== Small molecules in cecal contents of mice mono-colonized with Citrobacter portucalensis ==

Germ-free adult male Swiss Webster mice were colonized with Citrobacter portucalensis, a facultatively anaerobic enterobacterium, and cecal contents were collected nine days later. Metabolites were identified by matching to a library of authentic standards.

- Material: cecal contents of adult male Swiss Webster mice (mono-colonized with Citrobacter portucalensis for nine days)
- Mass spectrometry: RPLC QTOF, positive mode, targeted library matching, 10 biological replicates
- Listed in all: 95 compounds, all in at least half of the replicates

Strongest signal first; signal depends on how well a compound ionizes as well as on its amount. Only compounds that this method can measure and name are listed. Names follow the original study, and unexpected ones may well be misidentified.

- Phenylalanine
- Allo-isoleucine or Isoleucine
- Choline
- Proline
- Creatinine
- Arginine
- Tryptophan
- Alanine or Beta-Alanine or Sarcosine
- Tyrosine
- Methylnicotinic acid
- 5-Aminopentanoic acid or Valine [seen in 5 of 10]
- Creatine
- Glutamic acid or N-Methyl-aspartic acid
- Lysine
- 4-Hydroxyproline or 5-Aminolevulinic acid [seen in 5 of 10]
- Valine [seen in 5 of 10]
- Hexose phosphate
- Histidine
- Nicotinic acid or Picolinic acid
- Aspartic acid
- Glutamine
- 1-Aminocyclopropane-1-carboxylic acid
- Betaine
- N6,N6,N6-Trimethyllysine
- Pyroglutamic acid [seen in 5 of 10]
- Pyridoxamine
- Putrescine
- Carnitine
- Glycerophosphocholine
- Cadaverine
- Methionine [seen in 5 of 10]
- Serine
- 1,6-Anhydroglucose
- Pipecolic acid [seen in 5 of 10]
- 2-Aminoadipic acid
- Allantoin
- CAR 12:0
- 1,3-Diaminopropane [seen in 5 of 10]
- N-Acetylneuraminic acid
- Taurine
- Citrulline
- Hexosamine
- 1-Methylnicotinamide
- Deoxycarnitine [seen in 5 of 10]
- 5-Hydroxyindoleacetic acid [seen in 5 of 10]
- Agmatine
- Cinnamoylglycine
- Riboflavin
- Homocitrulline
- Sphinganine [seen in 5 of 10]
- Adenosine
- Maltotriose or Raffinose
- Pyridoxine [seen in 5 of 10]
- N-Acetylasparagine [seen in 5 of 10]
- Arabitol or Xylitol
- Ornithine
- Deoxycytidine
- 3-Hydroxypropionic acid
- 5-Hydroxytryptophan
- Adenine [seen in 5 of 10]
- Gluconolactone or Gulonic acid gamma-lactone [seen in 5 of 10]
- Galactitol or Mannitol
- Indolelactic acid
- N-Acetylmethionine [seen in 5 of 10]
- Cystine
- Disaccharide
- Aminobutyric acid [seen in 5 of 10]
- O-Acetylserine [seen in 5 of 10]
- Selenomethionine [seen in 5 of 10]
- 2,6-Dimethoxybenzoic acid
- Aspartyl-phenylalanine [seen in 5 of 10]
- 2-Methylbutyrylglycine [seen in 5 of 10]
- Trigonelline [seen in 5 of 10]
- Suberic acid [seen in 5 of 10]
- Spermidine [seen in 5 of 10]
- 4-Guanidinobutanoic acid [seen in 5 of 10]
- Phenylpropiolic acid [seen in 5 of 10]
- N-Acetylleucine [seen in 5 of 10]
- CAR 3:0
- N,N-Dimethylglycine [seen in 5 of 10]
- Ferulic acid [seen in 5 of 10]
- 5-Hydroxylysine [seen in 5 of 10]
- 5-Methylcytosine [seen in 5 of 10]
- 2-(4-Hydroxyphenyl)propionic acid [seen in 5 of 10]
- 5'-Methylthioadenosine [seen in 5 of 10]
- N-Acetylhexosamine [seen in 5 of 10]
- CAR 10:0 [seen in 5 of 10]
- Hexose [seen in 5 of 10]
- Cytosine [seen in 5 of 10]
- Methyl indole-3-acetate [seen in 5 of 10]
- Rhamnose or Fucose [seen in 5 of 10]
- Coproporphyrin III [seen in 5 of 10]
- Erythritol or Threitol [seen in 5 of 10]
- CAR 8:0 [seen in 5 of 10]
- Thiamine monophosphate [seen in 5 of 10]

Besides abundant amino acids and choline, the list contains putrescine and cadaverine, amines that enterobacteria make by decarboxylating ornithine and lysine, as well as 1,3-diaminopropane. There are 10 replicates, more than the three to eight mice per group, so some are repeat samples from the same animals.